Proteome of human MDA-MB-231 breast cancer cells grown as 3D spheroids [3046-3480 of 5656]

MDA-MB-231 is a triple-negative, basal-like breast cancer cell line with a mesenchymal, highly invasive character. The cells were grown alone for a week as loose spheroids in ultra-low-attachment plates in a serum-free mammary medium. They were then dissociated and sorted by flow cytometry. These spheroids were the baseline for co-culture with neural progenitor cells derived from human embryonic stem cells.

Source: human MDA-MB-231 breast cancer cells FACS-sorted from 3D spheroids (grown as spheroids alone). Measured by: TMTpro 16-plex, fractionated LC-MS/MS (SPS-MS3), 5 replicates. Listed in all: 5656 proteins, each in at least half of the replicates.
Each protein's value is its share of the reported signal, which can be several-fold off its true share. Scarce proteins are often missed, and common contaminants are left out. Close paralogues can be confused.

rank	gene	name	abundance (ppm)	seen in
3046	MAPK7	Mitogen-activated protein kinase 7	47	5/5
3047	ARMH3	Armadillo-like helical domain-containing protein 3	46	5/5
3048	PLEKHA6	Pleckstrin homology domain-containing family A member 6	46	5/5
3049	ECD	Protein ecdysoneless homolog	46	5/5
3050	GNAI3	Guanine nucleotide-binding protein G(i) subunit alpha-3	46	5/5
3051	GABARAPL2	Gamma-aminobutyric acid receptor-associated protein-like 2	46	5/5
3052	DCTN3	Dynactin subunit 3	46	5/5
3053	METTL2A	tRNA N(3)-cytidine methyltransferase METTL2A	46	3/5
3054	AIFM2	Ferroptosis suppressor protein 1	46	3/5
3055	PRPF38A	Pre-mRNA-splicing factor 38A	46	5/5
3056	GALNT10	Polypeptide N-acetylgalactosaminyltransferase 10	46	3/5
3057	TSC22D1	TSC22 domain family protein 1	46	5/5
3058	GINS1	DNA replication complex GINS protein PSF1	46	5/5
3059	HTATIP2	Protein HTATIP2	46	5/5
3060	FAM83G	Protein FAM83G	46	3/5
3061	PFDN4	Prefoldin subunit 4	46	5/5
3062	FRA10AC1	Protein FRA10AC1	46	5/5
3063	HELLS	Lymphoid-specific helicase	46	5/5
3064	EPB41L4B	Band 4.1-like protein 4B	46	3/5
3065	TRIM11	E3 ubiquitin-protein ligase TRIM11	46	3/5
3066	PVR	Poliovirus receptor	46	3/5
3067	PARG	Poly(ADP-ribose) glycohydrolase	46	5/5
3068	POLR2G	DNA-directed RNA polymerase II subunit RPB7	46	5/5
3069	RABL3	Rab-like protein 3	46	5/5
3070	MTHFD2	Bifunctional methylenetetrahydrofolate dehydrogenase/cyclohydrolase, mitochondrial	46	5/5
3071	CLK3	Dual specificity protein kinase CLK3	46	3/5
3072	PWP1	Periodic tryptophan protein 1 homolog	46	5/5
3073	KIAA1143	Uncharacterized protein KIAA1143	46	5/5
3074	RINT1	RAD50-interacting protein 1	46	5/5
3075	BUD23	18S rRNA (guanine-N(7))-methyltransferase	46	5/5
3076	YAP1	Transcriptional coactivator YAP1	45	5/5
3077	AFG2B	ATPase family gene 2 protein homolog B	45	5/5
3078	FAM98A	Protein FAM98A	45	5/5
3079	SMAP2	Stromal membrane-associated protein 2	45	5/5
3080	MRM3	rRNA methyltransferase 3, mitochondrial	45	5/5
3081	RAPGEF2	Rap guanine nucleotide exchange factor 2	45	3/5
3082	TGFBRAP1	Transforming growth factor-beta receptor-associated protein 1	45	5/5
3083	CCDC134	Coiled-coil domain-containing protein 134	45	5/5
3084	SDSL	Serine dehydratase-like	45	5/5
3085	CAMK2B	Calcium/calmodulin-dependent protein kinase type II subunit beta	45	3/5
3086	HPF1	Histone PARylation factor 1	45	5/5
3087	EIF4ENIF1	Eukaryotic translation initiation factor 4E transporter	45	3/5
3088	IREB2	Iron-responsive element-binding protein 2	45	5/5
3089	GPALPP1	GPALPP motifs-containing protein 1	45	5/5
3090	TJAP1	Tight junction-associated protein 1	45	5/5
3091	DGUOK	Deoxyguanosine kinase, mitochondrial	45	5/5
3092	NOP53	Ribosome biogenesis protein NOP53	45	5/5
3093	PHKG2	Phosphorylase b kinase gamma catalytic chain, liver/testis isoform	45	5/5
3094	TBC1D22B	TBC1 domain family member 22B	45	5/5
3095	EDIL3	EGF-like repeat and discoidin I-like domain-containing protein 3	45	3/5
3096	BCKDK	Branched-chain alpha-ketoacid dehydrogenase kinase	45	5/5
3097	RUNX1	Runt-related transcription factor 1	45	3/5
3098	EXOC2	Exocyst complex component 2	45	5/5
3099	ELMO1	Engulfment and cell motility protein 1	45	5/5
3100	ERI1	3'-5' exoribonuclease 1	45	3/5
3101	ANAPC10	Anaphase-promoting complex subunit 10	44	5/5
3102	RBPJ	Recombining binding protein suppressor of hairless	44	3/5
3103	TMED2	Transmembrane emp24 domain-containing protein 2	44	5/5
3104	VRK1	Serine/threonine-protein kinase VRK1	44	5/5
3105	CAMKK2	Calcium/calmodulin-dependent protein kinase kinase 2	44	5/5
3106	FTL	Ferritin light chain	44	5/5
3107	PTEN	Phosphatidylinositol 3,4,5-trisphosphate 3-phosphatase and dual-specificity protein phosphatase PTEN	44	5/5
3108	GSE1	Genetic suppressor element 1	44	5/5
3109	APBB2	Amyloid beta precursor protein binding family B member 2	44	5/5
3110	RAB13	Ras-related protein Rab-13	44	5/5
3111	SH2D4A	SH2 domain-containing protein 4A	44	5/5
3112	DCAF13	DDB1- and CUL4-associated factor 13	44	5/5
3113	BECN1	Beclin-1	44	5/5
3114	AGFG1	Arf-GAP domain and FG repeat-containing protein 1	44	5/5
3115	ZFP36L1	mRNA decay activator protein ZFP36L1	44	5/5
3116	KIFC1	Kinesin-like protein KIFC1	44	5/5
3117	RPL7L1	Ribosomal protein uL30-like	44	5/5
3118	PRIM1	DNA primase small subunit	44	5/5
3119	CUL4A	Cullin-4A	44	5/5
3120	MRPS25	Small ribosomal subunit protein mS25	44	5/5
3121	TACSTD2	Tumor-associated calcium signal transducer 2	44	5/5
3122	MLKL	Mixed lineage kinase domain-like protein	44	3/5
3123	GNL2	Nucleolar GTP-binding protein 2	44	5/5
3124	GPRC5A	Retinoic acid-induced protein 3	44	3/5
3125	TTC5	Tetratricopeptide repeat protein 5	44	5/5
3126	PPP6C	Serine/threonine-protein phosphatase 6 catalytic subunit	44	5/5
3127	KDM2A	Lysine-specific demethylase 2A	44	5/5
3128	PPP6R1	Serine/threonine-protein phosphatase 6 regulatory subunit 1	44	5/5
3129	CEP350	Centrosome-associated protein 350	44	3/5
3130	TOR1B	Torsin-1B	44	5/5
3131	STX7	Syntaxin-7	44	5/5
3132	BRIX1	Ribosome biogenesis protein BRX1 homolog	44	5/5
3133	RAB11FIP5	Rab11 family-interacting protein 5	44	5/5
3134	DHX35	Probable ATP-dependent RNA helicase DHX35	43	5/5
3135	DGLUCY	D-glutamate cyclase, mitochondrial	43	5/5
3136	GEMIN4	Gem-associated protein 4	43	5/5
3137	RAD51	DNA repair protein RAD51 homolog 1	43	3/5
3138	UBE2S	Ubiquitin-conjugating enzyme E2 S	43	5/5
3139	NAF1	H/ACA ribonucleoprotein complex non-core subunit NAF1	43	5/5
3140	GALT	Galactose-1-phosphate uridylyltransferase	43	5/5
3141	PPP6R2	Serine/threonine-protein phosphatase 6 regulatory subunit 2	43	5/5
3142	CANT1	Soluble calcium-activated nucleotidase 1	43	5/5
3143	MRPL46	Large ribosomal subunit protein mL46	43	5/5
3144	ANKRD50	Ankyrin repeat domain-containing protein 50	43	5/5
3145	GTF2A1	Transcription initiation factor IIA subunit 1	43	5/5
3146	ATP6V1B1	V-type proton ATPase subunit B, kidney isoform	43	3/5
3147	ZC3HC1	Zinc finger C3HC-type protein 1	43	5/5
3148	ATG16L1	Autophagy-related protein 16-1	43	5/5
3149	PSME4	Proteasome activator complex subunit 4	43	5/5
3150	CLMN	Calmin	43	5/5
3151	CASC3	Protein CASC3	43	5/5
3152	MAP1A	Microtubule-associated protein 1A	43	5/5
3153	GOPC	Golgi-associated PDZ and coiled-coil motif-containing protein	43	5/5
3154	UXT	Protein UXT	43	5/5
3155	WASHC4	WASH complex subunit 4	43	5/5
3156	PRRC2B	Protein PRRC2B	43	5/5
3157	TICAM2	TIR domain-containing adapter molecule 2	43	5/5
3158	PPIH	Peptidyl-prolyl cis-trans isomerase H	43	5/5
3159	NAA30	N-alpha-acetyltransferase 30	43	5/5
3160	GSDMD	Gasdermin-D	43	5/5
3161	SCAF11	Protein SCAF11	42	5/5
3162	OTUD7B	OTU domain-containing protein 7B	42	5/5
3163	RNPC3	RNA-binding region-containing protein 3	42	5/5
3164	TAF8	Transcription initiation factor TFIID subunit 8	42	3/5
3165	PRKACA	cAMP-dependent protein kinase catalytic subunit alpha	42	5/5
3166	CEP97	Centrosomal protein of 97 kDa	42	5/5
3167	DDX31	ATP-dependent DNA helicase DDX31	42	5/5
3168	ICE2	Little elongation complex subunit 2	42	3/5
3169	ANXA9	Annexin A9	42	5/5
3170	ARHGEF28	Rho guanine nucleotide exchange factor 28	42	3/5
3171	CRYZL1	Quinone oxidoreductase-like protein 1	42	5/5
3172	DTX3L	E3 ubiquitin-protein ligase DTX3L	42	5/5
3173	PPM1H	Protein phosphatase 1H	42	3/5
3174	LYRM1	LYR motif-containing protein 1	42	3/5
3175	WDR45B	WD repeat domain phosphoinositide-interacting protein 3	42	5/5
3176	TMEM123	Porimin	42	5/5
3177	PHYH	Phytanoyl-CoA dioxygenase, peroxisomal	42	5/5
3178	HDHD5	Haloacid dehalogenase-like hydrolase domain-containing 5	42	5/5
3179	MTX1	Metaxin-1	42	3/5
3180	CBS	Cystathionine beta-synthase	42	5/5
3181	ZNF593	Zinc finger protein 593	42	3/5
3182	UTP15	U3 small nucleolar RNA-associated protein 15 homolog	42	5/5
3183	CHTF18	Chromosome transmission fidelity protein 18 homolog	42	5/5
3184	CTDP1	RNA polymerase II subunit A C-terminal domain phosphatase	42	5/5
3185	CCDC186	Coiled-coil domain-containing protein 186	42	5/5
3186	COL4A2	Collagen alpha-2(IV) chain	42	5/5
3187	DDX51	ATP-dependent RNA helicase DDX51	42	5/5
3188	FAM83D	Protein FAM83D	42	5/5
3189	HERC2	E3 ubiquitin-protein ligase HERC2	42	5/5
3190	PPP1R21	Protein phosphatase 1 regulatory subunit 21	42	5/5
3191	CSRP2	Cysteine and glycine-rich protein 2	41	5/5
3192	CDC23	Cell division cycle protein 23 homolog	41	5/5
3193	PDE6D	Retinal rod rhodopsin-sensitive cGMP 3',5'-cyclic phosphodiesterase subunit delta	41	5/5
3194	NABP2	SOSS complex subunit B1	41	5/5
3195	UBXN6	UBX domain-containing protein 6	41	5/5
3196	WDR47	WD repeat-containing protein 47	41	3/5
3197	CASP4	Caspase-4	41	5/5
3198	SCIN	Scinderin	41	5/5
3199	DECR2	Peroxisomal 2,4-dienoyl-CoA reductase [(3E)-enoyl-CoA-producing]	41	5/5
3200	COPS7A	COP9 signalosome complex subunit 7a	41	5/5
3201	FAHD2A	Oxaloacetate tautomerase FAHD2A, mitochondrial	41	5/5
3202	MORF4L2	Mortality factor 4-like protein 2	41	5/5
3203	H1-0	Histone H1.0	41	5/5
3204	WDR6	tRNA (34-2'-O)-methyltransferase regulator WDR6	41	5/5
3205	MPG	DNA-3-methyladenine glycosylase	41	5/5
3206	TOX4	TOX high mobility group box family member 4	41	5/5
3207	PHF10	PHD finger protein 10	41	5/5
3208	NUDT1	Oxidized purine nucleoside triphosphate hydrolase	41	5/5
3209	LSM12	Protein LSM12	41	5/5
3210	SRFBP1	Serum response factor-binding protein 1	41	5/5
3211	KTI12	Protein KTI12 homolog	41	3/5
3212	NUDT16	U8 snoRNA-decapping enzyme	41	5/5
3213	MISP	Mitotic interactor and substrate of PLK1	41	5/5
3214	COMMD5	COMM domain-containing protein 5	41	3/5
3215	RRP15	RRP15-like protein	41	5/5
3216	UVRAG	UV radiation resistance-associated gene protein	41	3/5
3217	MRPL41	Large ribosomal subunit protein mL41	41	5/5
3218	CCNH	Cyclin-H	41	5/5
3219	QTRT2	Queuine tRNA-ribosyltransferase accessory subunit 2	41	5/5
3220	MELTF	Melanotransferrin	41	5/5
3221	ARRB1	Beta-arrestin-1	41	5/5
3222	ZNF207	BUB3-interacting and GLEBS motif-containing protein ZNF207	41	5/5
3223	PEG10	Retrotransposon-derived protein PEG10	41	5/5
3224	TRNAU1AP	tRNA selenocysteine 1-associated protein 1	41	5/5
3225	ERRFI1	ERBB receptor feedback inhibitor 1	40	3/5
3226	CTU2	Cytoplasmic tRNA 2-thiolation protein 2	40	5/5
3227	TCEAL3	Transcription elongation factor A protein-like 3	40	3/5
3228	METTL26	Methyltransferase-like 26	40	5/5
3229	RTN4	Reticulon-4	40	5/5
3230	MRPL22	Large ribosomal subunit protein uL22m	40	5/5
3231	MYO5C	Unconventional myosin-Vc	40	5/5
3232	EXOSC7	Exosome complex component RRP42	40	5/5
3233	CALCOCO2	Calcium-binding and coiled-coil domain-containing protein 2	40	5/5
3234	PEF1	Peflin	40	5/5
3235	NEB	Nebulin	40	3/5
3236	RELB	Transcription factor RelB	40	3/5
3237	S100A16	Protein S100-A16	40	5/5
3238	CAMK1	Calcium/calmodulin-dependent protein kinase type 1	40	5/5
3239	GGA3	ADP-ribosylation factor-binding protein GGA3	40	5/5
3240	NCKIPSD	NCK-interacting protein with SH3 domain	40	5/5
3241	FAM83B	Protein FAM83B	40	3/5
3242	ANK1	Ankyrin-1	40	5/5
3243	KEAP1	Kelch-like ECH-associated protein 1	40	5/5
3244	RRM2B	Ribonucleoside-diphosphate reductase subunit M2 B	40	5/5
3245	GOLT1B	Vesicle transport protein GOT1B	40	5/5
3246	INTS1	Integrator complex subunit 1	40	5/5
3247	LLPH	Protein LLP homolog	40	5/5
3248	ZNF521	Zinc finger protein 521	40	3/5
3249	PLEKHF1	Pleckstrin homology domain-containing family F member 1	40	5/5
3250	SMG5	Nonsense-mediated mRNA decay factor SMG5	40	5/5
3251	XPNPEP3	Xaa-Pro aminopeptidase 3	40	5/5
3252	DDAH2	Putative hydrolase DDAH2	40	5/5
3253	GNB1L	Guanine nucleotide-binding protein subunit beta-like protein 1	40	5/5
3254	MED24	Mediator of RNA polymerase II transcription subunit 24	40	5/5
3255	ACAP2	Arf-GAP with coiled-coil, ANK repeat and PH domain-containing protein 2	40	5/5
3256	GABPA	GA-binding protein alpha chain	40	5/5
3257	POLR1F	DNA-directed RNA polymerase I subunit RPA43	40	5/5
3258	HECTD3	E3 ubiquitin-protein ligase HECTD3	40	5/5
3259	IRF2BPL	Probable E3 ubiquitin-protein ligase IRF2BPL	40	5/5
3260	GTF2H1	General transcription factor IIH subunit 1	40	3/5
3261	ARMC9	LisH domain-containing protein ARMC9	40	5/5
3262	TAOK1	Serine/threonine-protein kinase TAO1	40	5/5
3263	PURA	Transcriptional activator protein Pur-alpha	39	5/5
3264	PI4KA	Phosphatidylinositol 4-kinase alpha	39	3/5
3265	ARID1B	AT-rich interactive domain-containing protein 1B	39	5/5
3266	CENPU	Centromere protein U	39	3/5
3267	CENPK	Centromere protein K	39	3/5
3268	FKBPL	FK506-binding protein-like	39	5/5
3269	PXK	PX domain-containing protein kinase-like protein	39	5/5
3270	MRI1	Methylthioribose-1-phosphate isomerase	39	5/5
3271	NBEAL2	Neurobeachin-like protein 2	39	5/5
3272	PFKFB2	6-phosphofructo-2-kinase/fructose-2,6-bisphosphatase 2	39	5/5
3273	FLOT2	Flotillin-2	39	5/5
3274	TBL1X	F-box-like/WD repeat-containing protein TBL1X	39	3/5
3275	CDK7	Cyclin-dependent kinase 7	39	5/5
3276	HGH1	Protein HGH1 homolog	39	5/5
3277	ACSL3	Fatty acid CoA ligase Acsl3	39	5/5
3278	PIK3R4	Phosphoinositide 3-kinase regulatory subunit 4	39	5/5
3279	OTUD6B	Deubiquitinase OTUD6B	39	5/5
3280	MRPS10	Small ribosomal subunit protein uS10m	39	5/5
3281	KPNA3	Importin subunit alpha-4	39	5/5
3282	ACP2	Lysosomal acid phosphatase	39	5/5
3283	LRATD2	Protein LRATD2	39	5/5
3284	MAP7D1	MAP7 domain-containing protein 1	39	5/5
3285	DDHD2	Triacylglycerol hydrolase DDHD2	39	5/5
3286	LPIN2	Phosphatidate phosphatase LPIN2	39	3/5
3287	WDR55	WD repeat-containing protein 55	39	5/5
3288	PI4K2B	Phosphatidylinositol 4-kinase type 2-beta	39	5/5
3289	WWC3	Protein WWC3	39	5/5
3290	AVL9	Late secretory pathway protein AVL9 homolog	39	5/5
3291	MRPS21	Small ribosomal subunit protein bS21m	39	5/5
3292	PSMF1	Proteasome inhibitor PI31 subunit	39	5/5
3293	CUEDC1	CUE domain-containing protein 1	39	5/5
3294	TRAPPC12	Trafficking protein particle complex subunit 12	39	5/5
3295	TAMM41	Phosphatidate cytidylyltransferase, mitochondrial	38	5/5
3296	PLPBP	Pyridoxal phosphate homeostasis protein	38	5/5
3297	BACC1	BPTF-associated chromatin complex component 1	38	5/5
3298	ITPA	Inosine triphosphate pyrophosphatase	38	5/5
3299	FHIP2A	FHF complex subunit HOOK interacting protein 2A	38	5/5
3300	GNAQ	Guanine nucleotide-binding protein G(q) subunit alpha	38	5/5
3301	CDC42EP2	Cdc42 effector protein 2	38	3/5
3302	CST1	Cystatin-SN	38	3/5
3303	GABARAP	Gamma-aminobutyric acid receptor-associated protein	38	5/5
3304	ADRM1	Proteasomal ubiquitin receptor ADRM1	38	5/5
3305	RABAC1	Prenylated Rab acceptor protein 1	38	5/5
3306	TECPR2	Tectonin beta-propeller repeat-containing protein 2	38	5/5
3307	CHMP2B	Charged multivesicular body protein 2b	38	5/5
3308	TRMT1	tRNA (guanine(26)-N(2))-dimethyltransferase	38	5/5
3309	CEP44	Centrosomal protein of 44 kDa	38	5/5
3310	POLR2E	DNA-directed RNA polymerases I, II, and III subunit RPABC1	38	5/5
3311	KNTC1	Kinetochore-associated protein 1	38	5/5
3312	NFATC2	Nuclear factor of activated T-cells, cytoplasmic 2	38	5/5
3313	CNOT10	CCR4-NOT transcription complex subunit 10	38	3/5
3314	TEX10	Testis-expressed protein 10	38	5/5
3315	TUFT1	Tuftelin	38	5/5
3316	BAZ1A	Bromodomain adjacent to zinc finger domain protein 1A	38	5/5
3317	SNX15	Sorting nexin-15	38	5/5
3318	BUB1B	Mitotic checkpoint serine/threonine-protein kinase BUB1 beta	38	5/5
3319	ANKRD17	Ankyrin repeat domain-containing protein 17	38	5/5
3320	PLP2	Proteolipid protein 2	38	5/5
3321	BICD1	Protein bicaudal D homolog 1	38	3/5
3322	UBE2Q1	Ubiquitin-conjugating enzyme E2 Q1	38	5/5
3323	DENND10	DENN domain-containing protein 10	38	5/5
3324	MTMR12	Myotubularin-related protein 12	38	5/5
3325	HPCAL1	Hippocalcin-like protein 1	38	5/5
3326	PRTFDC1	Phosphoribosyltransferase domain-containing protein 1	38	3/5
3327	MED18	Mediator of RNA polymerase II transcription subunit 18	38	5/5
3328	QTRT1	Queuine tRNA-ribosyltransferase catalytic subunit 1	38	5/5
3329	SNIP1	Smad nuclear-interacting protein 1	38	3/5
3330	TRAPPC8	Trafficking protein particle complex subunit 8	38	5/5
3331	DDX56	Probable ATP-dependent RNA helicase DDX56	38	5/5
3332	TBC1D8B	TBC1 domain family member 8B	38	5/5
3333	UBE2T	Ubiquitin-conjugating enzyme E2 T	38	5/5
3334	POTEKP	Putative beta-actin-like protein 3	38	3/5
3335	hCG_1984214	HCG1984214, isoform CRA_a	38	5/5
3336	MPHOSPH6	M-phase phosphoprotein 6	37	5/5
3337	TAOK2	Serine/threonine-protein kinase TAO2	37	3/5
3338	KYAT1	Kynurenine--oxoglutarate transaminase 1	37	5/5
3339	KCTD3	BTB/POZ domain-containing protein KCTD3	37	5/5
3340	RFC1	Replication factor C subunit 1	37	5/5
3341	DMAP1	DNA methyltransferase 1-associated protein 1	37	5/5
3342	DOCK6	Dedicator of cytokinesis protein 6	37	5/5
3343	UTP3	Something about silencing protein 10	37	5/5
3344	RGL2	Ral guanine nucleotide dissociation stimulator-like 2	37	5/5
3345	SCAMP1	Secretory carrier-associated membrane protein 1	37	5/5
3346	CUTA	Protein CutA	37	5/5
3347	NHSL3	NHS-like protein 3	37	5/5
3348	SCPEP1	Retinoid-inducible serine carboxypeptidase	37	5/5
3349	ANAPC1	Anaphase-promoting complex subunit 1	37	5/5
3350	LAMTOR1	Ragulator complex protein LAMTOR1	37	5/5
3351	NAB2	NGFI-A-binding protein 2	37	5/5
3352	UBQLN1	Ubiquilin-1	37	3/5
3353	SETD1A	Histone-lysine N-methyltransferase SETD1A	37	5/5
3354	NISCH	Nischarin	37	5/5
3355	ARHGEF5	Rho guanine nucleotide exchange factor 5	37	3/5
3356	UIMC1	BRCA1-A complex subunit RAP80	37	3/5
3357	KNL1	Outer kinetochore KNL1 complex subunit KNL1	37	5/5
3358	BCL9L	B-cell CLL/lymphoma 9-like protein	37	3/5
3359	ZMYM2	Zinc finger MYM-type protein 2	37	5/5
3360	KHDC4	KH homology domain-containing protein 4	37	5/5
3361	SPART	Spartin	37	5/5
3362	DHRS11	Dehydrogenase/reductase SDR family member 11	37	5/5
3363	RNF220	E3 ubiquitin-protein ligase RNF220	37	5/5
3364	TRERF1	Transcriptional-regulating factor 1	37	3/5
3365	DCUN1D5	DCN1-like protein 5	37	5/5
3366	LSR	Lipolysis-stimulated lipoprotein receptor	37	5/5
3367	TNRC6A	Trinucleotide repeat-containing gene 6A protein	37	5/5
3368	NCK2	Cytoplasmic protein NCK2	37	5/5
3369	ERAP2	Endoplasmic reticulum aminopeptidase 2	37	5/5
3370	RSBN1L	Lysine-specific demethylase RSBN1L	37	3/5
3371	NUCB2	Nucleobindin-2	37	5/5
3372	SIPA1L3	Signal-induced proliferation-associated 1-like protein 3	37	5/5
3373	TYW5	tRNA wybutosine-synthesizing protein 5	37	3/5
3374	GSTM1	Glutathione S-transferase Mu 1	37	5/5
3375	EEF1AKMT4-ECE2	EEF1AKMT4-ECE2 readthrough transcript protein	37	3/5
3376	MCRIP1	Mapk-regulated corepressor-interacting protein 1	37	3/5
3377	ATPAF1	ATP synthase mitochondrial F1 complex assembly factor 1	37	5/5
3378	UBE3C	Ubiquitin-protein ligase E3C	37	5/5
3379	MAN2C1	Alpha-mannosidase 2C1	37	5/5
3380	PAXX	Protein PAXX	37	5/5
3381	MMTAG2	Multiple myeloma tumor-associated protein 2	37	5/5
3382	ACTR6	Actin-related protein 6	37	5/5
3383	MMS19	MMS19 nucleotide excision repair protein homolog	37	5/5
3384	CDK4	Cyclin-dependent kinase 4	37	5/5
3385	EGLN1	Egl nine homolog 1	36	5/5
3386	MICAL1	[F-actin]-monooxygenase MICAL1	36	5/5
3387	SKIC2	Superkiller complex protein 2	36	5/5
3388	DAG1	Dystroglycan 1	36	5/5
3389	ACTR8	Actin-related protein 8	36	5/5
3390	MUC5B	Mucin-5B	36	5/5
3391	VPS33A	Vacuolar protein sorting-associated protein 33A	36	5/5
3392	CASKIN2	Caskin-2	36	5/5
3393	STK26	Serine/threonine-protein kinase 26	36	5/5
3394	OCLN	Occludin	36	5/5
3395	SSH1	Protein phosphatase Slingshot homolog 1	36	5/5
3396	ACOX3	Peroxisomal acyl-coenzyme A oxidase 3	36	5/5
3397	INTS3	Integrator complex subunit 3	36	5/5
3398	CYTH2	Cytohesin-2	36	5/5
3399	ITPR3	Inositol 1,4,5-trisphosphate-gated calcium channel ITPR3	36	5/5
3400	QSOX2	Sulfhydryl oxidase 2	36	5/5
3401	CRLF3	Cytokine receptor-like factor 3	36	5/5
3402	TGFB2	Transforming growth factor beta-2 proprotein	36	5/5
3403	COG2	Conserved oligomeric Golgi complex subunit 2	36	5/5
3404	ANXA8L1	Annexin A8-like protein 1	36	3/5
3405	ATP5MG	ATP synthase F(0) complex subunit g, mitochondrial	36	5/5
3406	TIMM9	Mitochondrial import inner membrane translocase subunit Tim9	36	3/5
3407	VIRMA	Protein virilizer homolog	36	5/5
3408	COMMD4	COMM domain-containing protein 4	36	5/5
3409	AAR2	Protein AAR2 homolog	36	5/5
3410	KRT20	Keratin, type I cytoskeletal 20	36	3/5
3411	LAMC2	Laminin subunit gamma-2	36	3/5
3412	TRIM24	Transcription intermediary factor 1-alpha	36	5/5
3413	VAMP2	Vesicle-associated membrane protein 2	36	5/5
3414	TDRD3	Tudor domain-containing protein 3	36	3/5
3415	KIFAP3	Kinesin-associated protein 3	36	3/5
3416	TNK1	Non-receptor tyrosine-protein kinase TNK1	36	3/5
3417	RAMAC	RNA guanine-N7 methyltransferase activating subunit	36	5/5
3418	RIPK1	Receptor-interacting serine/threonine-protein kinase 1	36	5/5
3419	TLE3	Transducin-like enhancer protein 3	36	3/5
3420	KIF21A	Kinesin-like protein KIF21A	35	5/5
3421	CBX8	Chromobox protein homolog 8	35	5/5
3422	CFAP20	Cilia- and flagella-associated protein 20	35	5/5
3423	GATB	Glutamyl-tRNA(Gln) amidotransferase subunit B, mitochondrial	35	5/5
3424	C2CD5	C2 domain-containing protein 5	35	5/5
3425	BAP1	Ubiquitin carboxyl-terminal hydrolase BAP1	35	3/5
3426	NDUFA7	NADH dehydrogenase [ubiquinone] 1 alpha subcomplex subunit 7	35	5/5
3427	ERCC2	General transcription and DNA repair factor IIH helicase subunit XPD	35	5/5
3428	SIPA1	Signal-induced proliferation-associated protein 1	35	5/5
3429	COMMD8	COMM domain-containing protein 8	35	3/5
3430	UBASH3B	Ubiquitin-associated and SH3 domain-containing protein B	35	5/5
3431	RABEP2	Rab GTPase-binding effector protein 2	35	3/5
3432	MOCS3	Adenylyltransferase and sulfurtransferase MOCS3	35	5/5
3433	FUT8	Alpha-(1,6)-fucosyltransferase	35	5/5
3434	E9PCH4	Rap guanine nucleotide exchange factor 6	35	3/5
3435	GALNT1	Polypeptide N-acetylgalactosaminyltransferase 1	35	3/5
3436	SIN3B	Paired amphipathic helix protein Sin3b	35	3/5
3437	SOX9	Transcription factor SOX-9	35	3/5
3438	NGDN	Neuroguidin	35	3/5
3439	CCDC124	Coiled-coil domain-containing protein 124	35	5/5
3440	LAMTOR2	Ragulator complex protein LAMTOR2	35	5/5
3441	MACROH2A2	Core histone macro-H2A.2	35	3/5
3442	TOP3B	DNA topoisomerase 3-beta-1	35	3/5
3443	PSMG3	Proteasome assembly chaperone 3	35	5/5
3444	LIN7A	Protein lin-7 homolog A	35	3/5
3445	SF3B4	Splicing factor 3B subunit 4	35	5/5
3446	SPATS2L	SPATS2-like protein	35	5/5
3447	SENP3	Sentrin-specific protease 3	35	5/5
3448	MICALL2	MICAL-like protein 2	35	5/5
3449	TRAPPC10	Trafficking protein particle complex subunit 10	35	5/5
3450	PELP1	Proline-, glutamic acid- and leucine-rich protein 1	35	5/5
3451	TUBA8	Tubulin alpha-8 chain	35	3/5
3452	RICTOR	Rapamycin-insensitive companion of mTOR	35	5/5
3453	CHTOP	Chromatin target of PRMT1 protein	35	5/5
3454	NKTR	NK-tumor recognition protein	35	5/5
3455	TRAPPC5	Trafficking protein particle complex subunit 5	35	5/5
3456	KIAA1191	Putative monooxygenase p33MONOX	35	5/5
3457	ESAM	Endothelial cell-selective adhesion molecule	35	3/5
3458	NAGA	Alpha-N-acetylgalactosaminidase	35	5/5
3459	ATP2C1	Calcium-transporting ATPase type 2C member 1	35	3/5
3460	RABEPK	Rab9 effector protein with kelch motifs	35	5/5
3461	RSL24D1	Probable ribosome biogenesis protein RLP24	35	5/5
3462	SPECC1	Cytospin-B	35	5/5
3463	STK25	Serine/threonine-protein kinase 25	35	3/5
3464	MRPL23	Large ribosomal subunit protein uL23m	35	5/5
3465	GATD1	Glutamine amidotransferase-like class 1 domain-containing protein 1	34	5/5
3466	HACL1	2-hydroxyacyl-CoA lyase 1	34	5/5
3467	ARHGAP5	Rho GTPase-activating protein 5	34	5/5
3468	ERICH1	Glutamate-rich protein 1	34	5/5
3469	AURKB	Aurora kinase B	34	5/5
3470	UBE2V2	Ubiquitin-conjugating enzyme E2 variant 2	34	5/5
3471	FIG4	Polyphosphoinositide phosphatase	34	3/5
3472	SMN1	Survival motor neuron protein	34	5/5
3473	JCAD	Junctional cadherin 5-associated protein	34	3/5
3474	TM9SF2	Transmembrane 9 superfamily member 2	34	5/5
3475	MTHFS	5-formyltetrahydrofolate cyclo-ligase	34	5/5
3476	EDF1	Endothelial differentiation-related factor 1	34	5/5
3477	IPO13	Importin-13	34	5/5
3478	JAK1	Tyrosine-protein kinase JAK1	34	3/5
3479	PPP4C	Serine/threonine-protein phosphatase 4 catalytic subunit	34	5/5
3480	MPP1	55 kDa erythrocyte membrane protein	34	3/5